5575285 – aldehyde dehydrogenase (NAD(+)) in Aedes aegypti

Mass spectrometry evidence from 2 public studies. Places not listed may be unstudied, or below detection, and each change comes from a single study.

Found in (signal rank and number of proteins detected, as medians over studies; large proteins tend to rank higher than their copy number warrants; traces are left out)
• midgut — rank 25 of 2900 (1 study)
• testis (Aedes aegypti with Wolbachia pipientis) — rank 360 of 2400 (1 study)

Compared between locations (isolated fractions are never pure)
• early embryo vs testis [Aedes aegypti]: quantified only in testis (n=3)